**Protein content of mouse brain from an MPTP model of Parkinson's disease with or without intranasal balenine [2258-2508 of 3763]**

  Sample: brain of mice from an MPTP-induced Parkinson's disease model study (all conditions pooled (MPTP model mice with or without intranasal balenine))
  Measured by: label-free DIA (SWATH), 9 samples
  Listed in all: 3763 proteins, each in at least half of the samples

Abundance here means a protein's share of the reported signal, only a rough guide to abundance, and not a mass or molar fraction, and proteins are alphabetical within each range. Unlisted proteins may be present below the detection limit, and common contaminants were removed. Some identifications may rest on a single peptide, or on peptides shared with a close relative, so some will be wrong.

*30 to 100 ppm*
  Aatk [Q80YE4]
  Abcf1 [Q6P542]
  Abhd14b [Q8VCR7]
  Abr [Q5SSL4]
  Acbd6 [Q9D061]
  Adcy5 [P84309]
  Akt1s1 [Q9D1F4]
  Amdhd2 [Q8JZV7]
  Anxa2 [P07356]
  Ap1m1 [P35585]
  Arfgap3 [Q9D8S3]
  Arfgef2 [A2A5R2]
  Arfip1 [G5E8V9]
  Armc6 [Q8BNU0]
  Arsg [Q3TYD4]
  As3mt [Q91WU5]
  Asl [Q91YI0]
  Atg3 [Q9CPX6]
  Atp6v0a1 [Q9Z1G4]
  Bloc1s1 [O55102]
  Brcc3 [P46737]
  Cabp1 [Q9JLK7]
  Camk2g [Q923T9]
  Camk2n2 [Q78WH7]
  Camsap2 [Q8C1B1]
  Capn2 [O08529]
  Cartpt [P56388]
  Cavin2 [Q63918]
  Cd2bp2 [Q9CWK3]
  Cdc42ep1 [Q91W92]
  Cdc5l [Q6A068]
  Cdh2 [P15116]
  Cdkn2aip [Q8BI72]
  Celf4 [Q7TSY6]
  Cfap36 [Q8C6E0]
  Cgref1 [Q8R1U2]
  Chchd7 [Q8K2Q5]
  Ciao1 [Q99KN2]
  Cirbp [P60824]
  Cmc2 [Q8K199]
  Cmc4 [Q61908]
  Commd1 [Q8K4M5]
  Commd8 [Q9CZG3]
  Coq3 [Q8BMS4]
  Coq8a [Q60936]
  Cpne4 [Q8BLR2]
  Csnk1d/Csnk1e [Q9DC28]
  Ctsa [P16675]
  Ctsf [Q9R013]
  Cuedc2 [Q9CXX9]
  Custos [Q3UY34]
  Cygb [Q9CX80]
  Cyld [Q80TQ2]
  Dab2ip [Q3UHC7]
  Dag1 [Q62165]
  Dap3 [Q9ER88]
  Dcaf6 [Q9DC22]
  Ddost [O54734]
  Ddx25/Ddx19a [Q9QY15]
  Ddx46 [Q569Z5]
  Dguok [Q9QX60]
  Dip2a [Q8BWT5]
  Dlgap2 [Q8BJ42]
  Dmwd [Q08274]
  Dnajc7 [Q9QYI3]
  Dph3 [Q8K0W9]
  Dpp3 [Q99KK7]
  Drap1 [Q9D6N5]
  Dtymk [P97930]
  Dut [Q9CQ43]
  Eif2b2 [Q99LD9]
  Eif4a3 [Q91VC3]
  Eif6 [O55135]
  Emd [O08579]
  Enpp5 [Q9EQG7]
  Eprs1 [Q8CGC7]
  Fam114a2 [Q8VE88]
  Farp1 [F8VPU2]
  Fbxo22 [Q78JE5]
  Gabrb3 [P63080]
  Gatad2b [Q8VHR5]
  Gfm1 [Q8K0D5]
  Glb1 [P23780]
  Gm2a [Q60648]
  Gmppb [Q8BTZ7]
  Gnl1 [P36916]
  Gprc5b [Q923Z0]
  Gpsm1 [Q6IR34]
  Grm3 [Q9QYS2]
  Gskip [Q8BGR8]
  Hcfc1 [Q61191]
  Hdac11 [Q91WA3]
  Hebp2 [Q9WU63]
  Hikeshi [Q9DD02]
  Hmgn5 [Q9JL35]
  Hmox2 [O70252]
  Hnrnpul1 [Q8VDM6]
  Ica1/Ica1l [P97411]
  Inf2 [Q0GNC1]
  Inpp4a [Q9EPW0]
  Iqsec3 [Q3TES0]
  Itih3 [Q61704]
  Kazn [Q69ZS8]
  Kcnb1 [Q03717]
  Kctd16 [Q5DTY9]
  Kif5a [P33175]
  Ktn1 [Q61595]
  Kyat1 [Q8BTY1]
  Kyat3 [Q71RI9]
  Larp7 [Q05CL8]
  Lcp1 [Q61233]
  Lims1 [Q99JW4]
  Lrrc4b [P0C192]
  Lrrc7 [Q80TE7]
  Lsm6 [P62313]
  Man2c1 [Q91W89]
  Mapk10 [Q61831]
  Mapk9 [Q9WTU6]
  Mmut [P16332]
  Mrpl11 [Q9CQF0]
  Mrpl18 [Q9CQL5]
  Mrpl41 [Q9CQN7]
  Mrpl49 [Q9CQ40]
  Mrpl58 [Q8R035]
  Mrps18b [Q99N84]
  Mtarc2 [Q922Q1]
  Mtus2 [Q3UHD3]
  Mvb12b [Q6KAU4]
  Mzt2 [Q9CQ25]
  Nagk [Q9QZ08]
  Nampt [Q99KQ4]
  Nceh1 [Q8BLF1]
  Ncs1 [Q8BNY6]
  Ndufaf4 [Q9D1H6]
  Ndufc2 [Q9CQ54]
  Nedd4 [P46935]
  Nedd4l [Q8CFI0]
  Negr1 [Q80Z24]
  Nmt1 [O70310]
  Nomo1 [Q6GQT9]
  Nubpl [Q9CWD8]
  Opa3 [Q505D7]
  Osbpl8 [B9EJ86]
  Oxsm [Q9D404]
  P33monox [Q9DBN4]
  Padi2 [Q08642]
  Pcyox1 [Q9CQF9]
  Pde10a [Q8CA95]
  Pde4a [O89084]
  Pdyn [O35417]
  Pgk2 [P09041]
  Pgm3 [Q9CYR6]
  Phactr3 [Q8BYK5]
  Phf5a [P83870]
  Pick1 [Q62083]
  Pip4k2a [O70172]
  Pitpnb [P53811]
  Pitpnm2 [Q6ZPQ6]
  Plcd1 [Q8R3B1]
  Plcxd3 [Q8BLJ3]
  Plekhb1 [Q9QYE9]
  Plekho2 [Q8K124]
  Poldip2 [Q91VA6]
  Polr2h [Q923G2]
  Ppm1f [Q8CGA0]
  Ppm1g [Q61074]
  Ppp1r21 [Q3TDD9]
  Ppp1r3f [Q9JIG4]
  Ppp2r2d [Q925E7]
  Ppp4c [P97470]
  Ppp6r2 [Q8R3Q2]
  Ppp6r3 [Q922D4]
  Prxl2a [Q9CYH2]
  Psmd2 [Q8VDM4]
  Psmd7 [P26516]
  Ptk2 [P34152]
  Ptp4a1 [Q63739]
  Pvalb [P32848]
  Rab11fip5 [Q8R361]
  Rab4a [P56371]
  Rdx [P26043]
  Rgs10 [Q9CQE5]
  Rmdn1 [Q9DCV4]
  Rnf141 [Q99MB7]
  Rpa3 [Q9CQ71]
  Rpn1 [Q91YQ5]
  Rps6kb2/Rps6kb1 [Q9Z1M4]
  Rraga/Rragb [Q80X95]
  Rrbp1 [Q99PL5]
  Rtf1 [A2AQ19]
  Scn2b [Q56A07]
  Scyl2 [Q8CFE4]
  Sec16a [E9QAT4]
  Sephs2 [P97364]
  Setd3 [Q91WC0]
  Sf3b4 [Q8QZY9]
  Shank3 [Q4ACU6]
  Shtn1 [Q8K2Q9]
  Slc17a6 [Q8BLE7]
  Slc2a3 [P32037]
  Slc39a10 [Q6P5F6]
  Slc39a6 [Q8C145]
  Slc4a10 [Q5DTL9]
  Slc6a17 [Q8BJI1]
  Smarcb1 [Q9Z0H3]
  Snapin [Q9Z266]
  Snph [Q80U23]
  Snrpf [P62307]
  Snta1 [Q61234]
  Snu13 [Q9D0T1]
  Sorbs1 [Q62417]
  Spag7 [Q7TNE3]
  Spart [Q8R1X6]
  Srrt [Q99MR6]
  Srxn1 [Q9D975]
  Ssb [P32067]
  Ssr1 [Q9CY50]
  Sult4a1 [P63046]
  Syt2 [P46097]
  Syt6 [Q9R0N8]
  Syt7 [Q9R0N7]
  Taco1 [Q8K0Z7]
  Tbc1d17 [Q8BYH7]
  Tbc1d5 [Q80XQ2]
  Tbc1d8b [A3KGB4]
  Tesc [Q9JKL5]
  Tigar [Q8BZA9]
  Timm22 [Q9CQ85]
  Tmed8 [Q3UHI4]
  Tmed9 [Q99KF1]
  Tmem11 [Q8BK08]
  Tomm6 [Q9CQN3]
  Trappc2 [Q9CQP2]
  Trnt1 [Q8K1J6]
  Tsc2 [Q61037]
  Tspyl4 [Q8VD63]
  Tssc4 [Q9JHE7]
  Ttc19 [Q8CC21]
  Uap1 [Q91YN5]
  Uba5 [Q8VE47]
  Ubac2 [Q8R1K1]
  Ube2i [P63280]
  Ubl5 [Q9EPV8]
  Ublcp1 [Q8BGR9]
  Uqcc2 [Q9CQY6]
  Urod [P70697]
  Wdr48 [Q8BH57]
  Wdr5 [P61965]
  Wfs1 [P56695]
  Xpnpep3 [B7ZMP1]
  Zfyve1 [Q810J8]